## MAPKAPK2 (non-specific serine/threonine protein kinase), Bos taurus [A0A3Q1M614]

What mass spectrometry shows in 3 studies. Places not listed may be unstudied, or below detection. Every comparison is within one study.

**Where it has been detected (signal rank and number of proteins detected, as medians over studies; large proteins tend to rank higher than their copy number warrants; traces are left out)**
  submandibular gland	#2100 of 3100 (1 study)
  granulosa cells	#2500 of 4100 (1 study)
  kidney	#3000 of 5200 (1 study)